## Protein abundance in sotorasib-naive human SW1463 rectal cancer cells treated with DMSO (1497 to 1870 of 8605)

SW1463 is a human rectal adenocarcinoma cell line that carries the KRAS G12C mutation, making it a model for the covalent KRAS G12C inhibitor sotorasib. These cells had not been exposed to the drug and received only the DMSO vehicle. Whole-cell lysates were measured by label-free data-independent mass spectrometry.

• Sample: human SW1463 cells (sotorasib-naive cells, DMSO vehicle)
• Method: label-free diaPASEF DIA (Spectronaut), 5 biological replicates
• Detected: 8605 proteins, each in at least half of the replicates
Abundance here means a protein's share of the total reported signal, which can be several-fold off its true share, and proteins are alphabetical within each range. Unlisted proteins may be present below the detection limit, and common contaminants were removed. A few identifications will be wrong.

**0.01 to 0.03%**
AAAS (Aladin) [Q9NRG9]; AASDHPPT (L-aminoadipate-semialdehyde dehydrogenase-phosphopantetheinyl transferase) [Q9NRN7]; ABCB7 (Iron-sulfur clusters transporter ABCB7, mitochondrial) [O75027]; ABCF1 (ATP-binding cassette sub-family F member 1) [Q8NE71]; ABHD12 (Lysophosphatidylserine lipase ABHD12) [Q8N2K0]; ACADSB (Short/branched chain specific acyl-CoA dehydrogenase, mitochondrial) [P45954]; ACOT1 (Acyl-coenzyme A thioesterase 1) [Q86TX2]; ACOT8 (Acyl-coenzyme A thioesterase 8) [O14734]; ADAR (Double-stranded RNA-specific adenosine deaminase) [P55265]; ADD1 (Alpha-adducin) [P35611]; ADK (Adenosine kinase) [P55263]; AHCYL2 (Adenosylhomocysteinase 3) [Q96HN2]; ALCAM (CD166 antigen) [Q13740]; ALDH16A1 (Aldehyde dehydrogenase family 16 member A1) [Q8IZ83]; ALDH3A1 (Aldehyde dehydrogenase, dimeric NADP-preferring) [P30838]; ALDH5A1 (Succinate-semialdehyde dehydrogenase, mitochondrial) [P51649]; ALDH6A1 (Methylmalonate-semialdehyde/malonate-semialdehyde dehydrogenase [acylating], mitochondrial) [Q02252]; ANP32E (Acidic leucine-rich nuclear phosphoprotein 32 family member E) [Q9BTT0]; AP1G2 (AP-1 complex subunit gamma-like 2) [O75843]; AP1M2 (AP-1 complex subunit mu-2) [Q9Y6Q5]; AP2S1 (AP-2 complex subunit sigma) [P53680]; AP3M1 (AP-3 complex subunit mu-1) [Q9Y2T2]; ARF5 (ADP-ribosylation factor 5) [P84085]; ARF6 (ADP-ribosylation factor 6) [P62330]; ARHGAP1 (Rho GTPase-activating protein 1) [Q07960]; ASPSCR1 (Tether containing UBX domain for GLUT4) [Q9BZE9]; ATP2B1 (Plasma membrane calcium-transporting ATPase 1) [P20020]; ATP6V1A (V-type proton ATPase catalytic subunit A) [P38606]; BAG2 (BAG family molecular chaperone regulator 2) [O95816].
BZW1 (eIF5-mimic protein 2) [Q7L1Q6]; CAPN5 (Calpain-5) [O15484]; CARMIL1 (F-actin-uncapping protein LRRC16A) [Q5VZK9]; CASK (Calcium/calmodulin dependent serine protein kinase) [A0A2U3TZM1]; CD2AP (CD2-associated protein) [Q9Y5K6]; CDK11B (Cyclin-dependent kinase 11B) [P21127]; CDV3 (Protein CDV3 homolog) [Q9UKY7]; CENPB (Major centromere autoantigen B) [P07199]; CHERP (Calcium homeostasis endoplasmic reticulum protein) [Q8IWX8]; CHORDC1 (Cysteine and histidine-rich domain-containing protein 1) [Q9UHD1]; CIAO2A (Cytosolic iron-sulfur assembly component 2A) [Q9H5X1]; CKAP4 (Cytoskeleton-associated protein 4) [Q07065]; CLPB (Mitochondrial disaggregase) [Q9H078]; COG3 (Conserved oligomeric Golgi complex subunit 3) [Q96JB2]; COG4 (Conserved oligomeric Golgi complex subunit 4) [Q9H9E3]; COX7A2L (Cytochrome c oxidase subunit 7A2-like, mitochondrial) [O14548]; CPSF1 (Cleavage and polyadenylation specificity factor subunit 1) [Q10570]; CPSF3 (Cleavage and polyadenylation specificity factor subunit 3) [Q9UKF6]; CSNK2B (Casein kinase II subunit beta) [P67870]; CSRP1 (Cysteine and glycine-rich protein 1) [P21291]; CSTF1 (Cleavage stimulation factor subunit 1) [Q05048]; CSTF3 (Cleavage stimulation factor subunit 3) [Q12996]; CTBP1 (C-terminal-binding protein 1) [Q13363]; CTBP2 (C-terminal-binding protein 2) [P56545]; CUL3 (Cullin-3) [Q13618]; CUL4A (Cullin-4A) [Q13619]; CUL4B (Cullin 4B) [A0A7P0T9L3]; CYB5R3 (NADH-cytochrome b5 reductase 3) [P00387]; CYP2S1 (Cytochrome P450 2S1) [Q96SQ9].
CYP3A5 (Cytochrome P450 3A5) [P20815]; DAP3 (Small ribosomal subunit protein mS29) [P51398]; DBNL (Drebrin-like protein) [Q9UJU6]; DCTPP1 (dCTP pyrophosphatase 1) [Q9H773]; DCUN1D1 (DCN1-like protein 1) [Q96GG9]; DENND4C (DENN domain-containing protein 4C) [Q5VZ89]; DENR (Density-regulated protein) [O43583]; DHFR (Dihydrofolate reductase) [P00374]; DICER1 (Endoribonuclease Dicer) [Q9UPY3]; DNAAF5 (Dynein axonemal assembly factor 5) [Q86Y56]; DNAJA1 (DnaJ homolog subfamily A member 1) [P31689]; DNAJC2 (DnaJ homolog subfamily C member 2) [Q99543]; DPM3 (Dolichol-phosphate mannosyltransferase subunit 3) [Q9P2X0]; DSG2 (Desmoglein-2) [Q14126]; DUSP23 (Dual specificity protein phosphatase 23) [Q9BVJ7]; DYNC1I2 (Cytoplasmic dynein 1 intermediate chain 2) [Q13409]; DYNC1LI2 (Cytoplasmic dynein 1 light intermediate chain 2) [O43237]; DYNLT1 (Dynein light chain Tctex-type 1) [P63172]; E9PSI1 (Transmembrane 9 superfamily member); EDC4 (Enhancer of mRNA-decapping protein 4) [Q6P2E9]; EHD1 (EH domain-containing protein 1) [Q9H4M9]; EIF2B1 (Translation initiation factor eIF2B subunit alpha) [Q14232]; EIF2B4 (Translation initiation factor eIF2B subunit delta) [Q9UI10]; EIF2B5 (Translation initiation factor eIF2B subunit epsilon) [Q13144]; ELOC (Elongin-C) [Q15369]; EMC2 (ER membrane protein complex subunit 2) [Q15006]; ENGASE (Cytosolic endo-beta-N-acetylglucosaminidase) [Q8NFI3]; EPS8L2 (Epidermal growth factor receptor kinase substrate 8-like protein 2) [Q9H6S3]; ERMP1 (Endoplasmic reticulum metallopeptidase 1) [Q7Z2K6].
F11R (Junctional adhesion molecule A) [Q9Y624]; FAF1 (FAS-associated factor 1) [Q9UNN5]; FAF2 (FAS-associated factor 2) [Q96CS3]; FAHD2A (Oxaloacetate tautomerase FAHD2A, mitochondrial) [Q96GK7]; FAM120A (Constitutive coactivator of PPAR-gamma-like protein 1) [Q9NZB2]; FHL2 (Four and a half LIM domains protein 2) [Q14192]; FKBP2 (Peptidyl-prolyl cis-trans isomerase FKBP2) [P26885]; FXR1 (RNA-binding protein FXR1) [A0A8V8TMQ1]; GATB (Glutamyl-tRNA(Gln) amidotransferase subunit B, mitochondrial) [O75879]; GBA1 (Lysosomal acid glucosylceramidase) [P04062]; GNAI3 (Guanine nucleotide-binding protein G(i) subunit alpha-3) [P08754]; GPX2 (Glutathione peroxidase 2) [P18283]; GRSF1 (G-rich sequence factor 1) [Q12849]; GTF3C4 (General transcription factor 3C polypeptide 4) [Q9UKN8]; GTPBP4 (GTP-binding protein 4) [Q9BZE4]; GYG1 (Glycogenin-1) [P46976]; HDHD3 (Haloacid dehalogenase-like hydrolase domain-containing protein 3) [Q9BSH5]; HDHD5 (Haloacid dehalogenase-like hydrolase domain-containing 5) [Q9BXW7]; HEBP2 (Heme-binding protein 2) [Q9Y5Z4]; HIBADH (3-hydroxyisobutyrate dehydrogenase, mitochondrial) [P31937]; HMOX2 (Heme oxygenase 2) [P30519]; HNRNPDL (Heterogeneous nuclear ribonucleoprotein D-like) [O14979]; HSP90AA4P (Putative heat shock protein HSP 90-alpha A4) [Q58FG1]; HSPBP1 (Hsp70-binding protein 1) [Q9NZL4]; IGF2BP1 (Insulin-like growth factor 2 mRNA-binding protein 1) [Q9NZI8]; ILVBL (2-hydroxyacyl-CoA lyase 2) [A1L0T0]; IMPA1 (Inositol monophosphatase 1) [P29218]; INF2 (Inverted formin-2) [Q27J81]; ISOC2 (Isochorismatase domain-containing protein 2) [Q96AB3].
KDM4C (Lysine-specific demethylase 4C) [Q9H3R0]; KPNA2 (Importin subunit alpha-1) [P52292]; KRTCAP2 (Dolichyl-diphosphooligosaccharide--protein glycosyltransferase subunit KCP2) [Q8N6L1]; LAMTOR4 (Ragulator complex protein LAMTOR4) [Q0VGL1]; LANCL1 (Glutathione S-transferase LANCL1) [O43813]; LIG3 (DNA ligase 3) [P49916]; LNPEP (Leucyl-cystinyl aminopeptidase) [Q9UIQ6]; LPCAT3 (Lysophospholipid acyltransferase 5) [Q6P1A2]; LRRC40 (Leucine-rich repeat-containing protein 40) [Q9H9A6]; LSG1 (Large subunit GTPase 1 homolog) [Q9H089]; LSM2 (U6 snRNA-associated Sm-like protein LSm2) [Q9Y333]; LSR (Lipolysis-stimulated lipoprotein receptor) [Q86X29]; LYN (Tyrosine-protein kinase Lyn) [P07948]; MACF1 (Microtubule actin crosslinking factor 1) [H3BPE1]; MAP2K1 (Dual specificity mitogen-activated protein kinase kinase 1) [Q02750]; MAP2K2 (Dual specificity mitogen-activated protein kinase kinase 2) [P36507]; MAPK3 (Mitogen-activated protein kinase 3) [P27361]; MARCKS (Myristoylated alanine-rich C-kinase substrate) [P29966]; MDN1 (Midasin) [Q9NU22]; MGST1 (Microsomal glutathione S-transferase 1) [P10620]; MICALL2 (MICAL-like protein 2) [Q8IY33]; MLXIPL (Carbohydrate-responsive element-binding protein) [Q9NP71]; MOB1B (MOB kinase activator 1B) [Q7L9L4]; MRPL13 (Large ribosomal subunit protein uL13m) [Q9BYD1]; MRPL18 (Large ribosomal subunit protein uL18m) [Q9H0U6]; MRPL20 (Large ribosomal subunit protein bL20m) [Q9BYC9]; MRPL22 (Large ribosomal subunit protein uL22m) [Q9NWU5]; MRPL3 (Large ribosomal subunit protein uL3m) [P09001]; MRPL44 (Large ribosomal subunit protein mL44) [Q9H9J2].
MRPL9 (Large ribosomal subunit protein bL9m) [Q9BYD2]; MRPS2 (Small ribosomal subunit protein uS2m) [Q9Y399]; MRPS35 (Small ribosomal subunit protein mS35) [P82673]; MSI2 (RNA-binding protein Musashi homolog 2) [Q96DH6]; MT-ND2 (NADH-ubiquinone oxidoreductase chain 2) [P03891]; MTA2 (Metastasis-associated protein MTA2) [O94776]; MTX1 (Metaxin-1) [Q13505]; MYO1D (Unconventional myosin-Id) [O94832]; NADK2 (NAD kinase 2, mitochondrial) [Q4G0N4]; NAE1 (NEDD8-activating enzyme E1 regulatory subunit) [Q13564]; NBN (Nibrin) [O60934]; NCAPD2 (Condensin complex subunit 1) [Q15021]; NCKAP1 (Nck-associated protein 1) [Q9Y2A7]; NDRG2 (Protein NDRG2) [Q9UN36]; NDUFB4 (NADH dehydrogenase [ubiquinone] 1 beta subcomplex subunit 4) [O95168]; NEU1 (Sialidase-1) [Q99519]; NFS1 (Cysteine desulfurase) [Q9Y697]; NIP7 (60S ribosome subunit biogenesis protein NIP7 homolog) [Q9Y221]; NLE1 (Notchless protein homolog 1) [Q9NVX2]; NLN (Neurolysin, mitochondrial) [Q9BYT8]; NSDHL (Sterol-4-alpha-carboxylate 3-dehydrogenase, decarboxylating) [Q15738]; NT5DC1 (5'-nucleotidase domain-containing protein 1) [Q5TFE4]; NUBPL (Iron-sulfur cluster transfer protein NUBPL) [Q8TB37]; NUCKS1 (Nuclear ubiquitous casein and cyclin-dependent kinase substrate 1) [Q9H1E3]; NUDCD2 (NudC domain-containing protein 2) [Q8WVJ2]; NUMA1 (Nuclear mitotic apparatus protein 1) [Q14980]; NUP37 (Nucleoporin Nup37) [Q8NFH4]; OXA1L (Mitochondrial inner membrane protein OXA1L) [Q15070]; PAIP2 (Polyadenylate-binding protein-interacting protein 2) [Q9BPZ3].
PAK1 (Serine/threonine-protein kinase PAK 1) [Q13153]; PAPSS1 (Bifunctional 3'-phosphoadenosine 5'-phosphosulfate synthase 1) [O43252]; PARP4 (Protein mono-ADP-ribosyltransferase PARP4) [Q9UKK3]; PBDC1 (Protein PBDC1) [Q9BVG4]; PCYT2 (Ethanolamine-phosphate cytidylyltransferase) [Q99447]; PDCD5 (Programmed cell death protein 5) [O14737]; PDE4DIP (Myomegalin) [Q5VU43]; PDXK (Pyridoxal kinase) [O00764]; PDYN (Proenkephalin-B) [P01213]; PFDN2 (Prefoldin subunit 2) [Q9UHV9]; PGP (Glycerol-3-phosphate phosphatase) [A6NDG6]; PICALM (Phosphatidylinositol-binding clathrin assembly protein) [Q13492]; PITRM1 (Presequence protease, mitochondrial) [Q5JRX3]; PLOD2 (Procollagen-lysine,2-oxoglutarate 5-dioxygenase 2) [O00469]; POLD1 (DNA polymerase delta catalytic subunit) [P28340]; POLDIP2 (Polymerase delta-interacting protein 2) [Q9Y2S7]; POLR2B (DNA-directed RNA polymerase II subunit RPB2) [P30876]; POLR2E (DNA-directed RNA polymerases I, II, and III subunit RPABC1) [P19388]; PON2 (Paraoxonase) [A0A0J9YXF2]; PPAT (Amidophosphoribosyltransferase) [Q06203]; PPIL1 (Peptidyl-prolyl cis-trans isomerase-like 1) [Q9Y3C6]; PPM1A (Protein phosphatase 1A) [P35813]; PPP1CB (Serine/threonine-protein phosphatase PP1-beta catalytic subunit) [P62140]; PPP1CC (Serine/threonine-protein phosphatase PP1-gamma catalytic subunit) [P36873]; PREB (Guanine nucleotide-exchange factor SEC12) [Q9HCU5]; PRPF31 (U4/U6 small nuclear ribonucleoprotein Prp31) [Q8WWY3]; PRPS1 (Ribose-phosphate pyrophosphokinase 1) [P60891]; PRPS2 (Ribose-phosphate pyrophosphokinase 2) [P11908]; PSMB9 (Proteasome subunit beta type-9) [P28065].
PTGES2 (Prostaglandin E synthase 2) [Q9H7Z7]; PTGR1 (Prostaglandin reductase 1) [Q14914]; PTPN1 (Tyrosine-protein phosphatase non-receptor type 1) [P18031]; PTPN23 (Tyrosine-protein phosphatase non-receptor type 23) [Q9H3S7]; PUS7 (Pseudouridylate synthase 7 homolog) [Q96PZ0]; PWP1 (Periodic tryptophan protein 1 homolog) [Q13610]; PWP2 (Periodic tryptophan protein 2 homolog) [Q15269]; QPRT (Nicotinate-nucleotide pyrophosphorylase [carboxylating]) [Q15274]; RAB20 (Ras-related protein Rab-20) [Q9NX57]; RAB35 (Ras-related protein Rab-35) [Q15286]; RAB3GAP2 (Rab3 GTPase-activating protein non-catalytic subunit) [Q9H2M9]; RAB5B (Ras-related protein Rab-5B) [P61020]; RAB8A (Ras-related protein Rab-8A) [P61006]; RABGGTA (Geranylgeranyl transferase type-2 subunit alpha) [Q92696]; RALB (Ras-related protein Ral-B) [P11234]; RANGAP1 (Ran GTPase-activating protein 1) [P46060]; RB1 (Retinoblastoma-associated protein) [P06400]; RBBP4 (Histone-binding protein RBBP4) [Q09028]; RBM14 (RNA-binding protein 14) [Q96PK6]; RBM8A (RNA-binding protein 8A) [Q9Y5S9]; RBP2 (Retinol-binding protein 2) [P50120]; RELA (Transcription factor p65) [Q04206]; RFC2 (Replication factor C subunit 2) [P35250]; RFC5 (Replication factor C subunit 5) [P40937]; RIDA (2-iminobutanoate/2-iminopropanoate deaminase) [P52758]; ROCK2 (Rho-associated protein kinase 2) [O75116]; RPF2 (Ribosome production factor 2 homolog) [Q9H7B2]; RTN4 (Reticulon-4) [Q9NQC3]; RWDD1 (RWD domain-containing protein 1) [Q9H446].
S100A10 (Protein S100-A10) [P60903]; SAE1 (SUMO-activating enzyme subunit 1) [Q9UBE0]; SCARB2 (Lysosome membrane protein 2) [Q14108]; SCCPDH (Saccharopine dehydrogenase-like oxidoreductase) [Q8NBX0]; SCD (Stearoyl-CoA desaturase) [O00767]; SCP2 (Sterol carrier protein 2) [P22307]; SEC11A (Signal peptidase complex catalytic subunit SEC11A) [P67812]; SEC11C (Signal peptidase complex catalytic subunit SEC11C) [Q9BY50]; SEC61G (Protein transport protein Sec61 subunit gamma) [P60059]; SELENOI (Ethanolaminephosphotransferase 1) [Q9C0D9]; SETD3 (Actin-histidine N-methyltransferase) [Q86TU7]; SF3B6 (Splicing factor 3B subunit 6) [Q9Y3B4]; SHROOM3 (Protein Shroom3) [Q8TF72]; SKIC2 (Superkiller complex protein 2) [Q15477]; SKIC3 (Superkiller complex protein 3) [Q6PGP7]; SKIC8 (Superkiller complex protein 8) [Q9GZS3]; SLC16A1 (Monocarboxylate transporter 1) [P53985]; SLC30A1 (Proton-coupled zinc antiporter SLC30A1) [Q9Y6M5]; SLC35B2 (Adenosine 3'-phospho 5'-phosphosulfate transporter 1) [Q8TB61]; SLC7A1 (High affinity cationic amino acid transporter 1) [P30825]; SMARCC2 (SWI/SNF complex subunit SMARCC2) [Q8TAQ2]; SNU13 (NHP2-like protein 1) [P55769]; SNX12 (Sorting nexin-12) [Q9UMY4]; SNX2 (Sorting nexin-2) [O60749]; SON (Protein SON) [P18583]; SPCS3 (Signal peptidase complex subunit 3) [P61009]; SRFBP1 (Serum response factor-binding protein 1) [Q8NEF9]; SRP68 (Signal recognition particle subunit SRP68) [Q9UHB9]; SRP72 (Signal recognition particle subunit SRP72) [O76094].
SRPRA (Signal recognition particle receptor subunit alpha) [P08240]; SRSF10 (Serine/arginine-rich splicing factor 10) [O75494]; SUPT6H (Transcription elongation factor SPT6) [Q7KZ85]; SURF1 (Surfeit locus protein 1) [Q15526]; SYPL1 (Synaptophysin like 1) [A0A994J846]; TAP2 (ABC-type antigen peptide transporter) [X5CMH5]; TAPBP (Tapasin) [O15533]; TARS2 (Threonine--tRNA ligase, mitochondrial) [Q9BW92]; TAX1BP3 (Tax1-binding protein 3) [O14907]; TBCD (Tubulin-specific chaperone D) [Q9BTW9]; TBL3 (Transducin beta-like protein 3) [Q12788]; TFAM (Transcription factor A, mitochondrial) [Q00059]; TMED2 (Transmembrane emp24 domain-containing protein 2) [Q15363]; TMEM41B (Transmembrane protein 41B) [Q5BJD5]; TMEM45B (Transmembrane protein 45B) [Q96B21]; TMT1B (Thiol S-methyltransferase TMT1B) [Q6UX53]; TP53 (Cellular tumor antigen p53) [P04637]; TPM1 (Tropomyosin alpha-1 chain) [P09493]; TRMT10C (tRNA methyltransferase 10 homolog C) [Q7L0Y3]; TRNT1 (CCA tRNA nucleotidyltransferase 1, mitochondrial) [Q96Q11]; TSFM (Elongation factor Ts, mitochondrial) [P43897]; TSG101 (Tumor susceptibility gene 101 protein) [Q99816]; TSPO (Translocator protein) [P30536]; TUBG1 (Tubulin gamma-1 chain) [P23258]; TXNRD1 (Thioredoxin reductase 1, cytoplasmic) [Q16881]; UBA2 (SUMO-activating enzyme subunit 2) [Q9UBT2]; UBE2L3 (Ubiquitin-conjugating enzyme E2 L3) [P68036]; UBL5 (Ubiquitin-like protein 5) [Q9BZL1]; UNC119 (Protein unc-119 homolog A) [Q13432].
USP15 (Ubiquitin carboxyl-terminal hydrolase 15) [Q9Y4E8]; USP9X (ubiquitinyl hydrolase 1) [A0A994J4R6]; UTP15 (U3 small nucleolar RNA-associated protein 15 homolog) [Q8TED0]; UXS1 (UDP-glucuronic acid decarboxylase 1) [Q8NBZ7]; VASP (Vasodilator-stimulated phosphoprotein) [P50552]; VRK1 (Serine/threonine-protein kinase VRK1) [Q99986]; WDR12 (Ribosome biogenesis protein WDR12) [Q9GZL7]; WDR18 (WD repeat-containing protein 18) [Q9BV38]; WDR3 (WD repeat-containing protein 3) [Q9UNX4]; WDR36 (WD repeat-containing protein 36) [Q8NI36]; WDR5 (WD repeat-containing protein 5) [P61964]; WDR62 (WD repeat-containing protein 62) [O43379]; YKT6 (Synaptobrevin homolog YKT6) [O15498]; ZCCHC7 (Zinc finger CCHC domain-containing protein 7) [Q8N3Z6]; ZW10 (Centromere/kinetochore protein zw10 homolog) [O43264].

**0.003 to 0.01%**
ABCD3 (ATP-binding cassette sub-family D member 3) [P28288]; ABCF2 (ATP-binding cassette sub-family F member 2) [Q9UG63]; ACAP2 (Arf-GAP with coiled-coil, ANK repeat and PH domain-containing protein 2) [Q15057]; ACBD3 (Golgi resident protein GCP60) [Q9H3P7]; ADGB (Androglobin) [Q8N7X0]; AFDN (Afadin) [P55196]; AP2A1 (AP-2 complex subunit alpha-1) [O95782]; AVL9 (Late secretory pathway protein AVL9 homolog) [Q8NBF6]; BUD31 (Protein BUD31 homolog) [P41223]; CAT (Catalase) [P04040]; CCDC47 (PAT complex subunit CCDC47) [Q96A33]; CHRAC1 (Chromatin accessibility complex protein 1) [Q9NRG0]; CLIC4 (Chloride intracellular channel protein 4) [Q9Y696]; COG2 (Conserved oligomeric Golgi complex subunit 2) [Q14746]; COPG2 (Coatomer subunit gamma-2) [Q9UBF2]; COPS4 (COP9 signalosome complex subunit 4) [Q9BT78]; CPVL (Probable serine carboxypeptidase CPVL) [Q9H3G5]; CTNNBL1 (Beta-catenin-like protein 1) [Q8WYA6]; DCTN1 (Dynactin subunit 1) [Q14203]; DCUN1D5 (DCN1-like protein 5) [Q9BTE7]; DIABLO (Diablo IAP-binding mitochondrial protein) [Q9NR28].
DNAJC7 (DnaJ homolog subfamily C member 7) [Q99615]; DRG2 (Developmentally-regulated GTP-binding protein 2) [P55039]; E5RI56 (S-phase kinase-associated protein 1); EIPR1 (EARP and GARP complex-interacting protein 1) [A8MUM1]; GNL1 (Guanine nucleotide-binding protein-like 1) [P36915]; GPT2 (Alanine aminotransferase 2) [Q8TD30]; H2AC4/H2AC25 (Histone H2A type 1-B/E) [P04908]; HGH1 (Protein HGH1 homolog) [Q9BTY7]; HK1 (Hexokinase-1) [P19367]; HP1BP3 (Heterochromatin protein 1-binding protein 3) [Q5SSJ5]; HSD17B8 ((3R)-3-hydroxyacyl-CoA dehydrogenase) [Q92506]; KDM1A (Lysine-specific histone demethylase 1A) [O60341]; KRR1 (KRR1 small subunit processome component homolog) [Q13601]; LAMTOR1 (Ragulator complex protein LAMTOR1) [Q6IAA8]; LETM1 (Mitochondrial proton/calcium exchanger protein) [O95202]; MRPS16 (Small ribosomal subunit protein bS16m) [Q9Y3D3]; NCEH1 (Neutral cholesterol ester hydrolase 1) [Q6PIU2]; NSUN5 (28S rRNA (cytosine-C(5))-methyltransferase) [Q96P11]; NT5C (5'(3')-deoxyribonucleotidase, cytosolic type) [Q8TCD5]; NTPCR (Cancer-related nucleoside-triphosphatase) [Q9BSD7]; NUP160 (Nucleoporin 160) [A0A8V8NBT1].
OCIAD1 (OCIA domain-containing protein 1) [Q9NX40]; PACSIN2 (Protein kinase C and casein kinase substrate in neurons protein 2) [Q9UNF0]; PES1 (Pescadillo homolog) [O00541]; PFDN1 (Prefoldin subunit 1) [O60925]; PGRMC2 (Membrane-associated progesterone receptor component 2) [O15173]; PIP4K2C (Phosphatidylinositol 5-phosphate 4-kinase type-2 gamma) [Q8TBX8]; PLIN3 (Perilipin-3) [O60664]; PNN (Pinin) [Q9H307]; PNPO (Pyridoxine-5'-phosphate oxidase) [Q9NVS9]; RAVER1 (Ribonucleoprotein, PTB binding 1) [A0A087WZ13]; RBM10 (RNA-binding protein 10) [P98175]; RPL39/RPL39P5 (Large ribosomal subunit protein eL39) [P62891]; RPS6KA1 (Ribosomal protein S6 kinase alpha-1) [Q15418]; S100P (Protein S100-P) [P25815]; SF3A3 (Splicing factor 3A subunit 3) [Q12874]; SLC7A5 (Large neutral amino acids transporter small subunit 1) [Q01650]; SNRNP40 (U5 small nuclear ribonucleoprotein 40 kDa protein) [Q96DI7]; SNX27 (Sorting nexin-27) [Q96L92]; SPINT2 (Kunitz-type protease inhibitor 2) [O43291]; SUMO1 (Small ubiquitin-related modifier 1) [P63165]; SYAP1 (Synapse-associated protein 1) [Q96A49].
THOC3 (THO complex subunit 3) [Q96J01]; TMSB10 (Thymosin beta-10) [P63313]; TRMT61A (tRNA (adenine(58)-N(1))-methyltransferase catalytic subunit TRMT61A) [Q96FX7]; UTP14A (U3 small nucleolar RNA-associated protein 14 homolog A) [Q9BVJ6]; XPO5 (Exportin-5) [Q9HAV4]; ZPR1 (Zinc finger protein ZPR1) [O75312].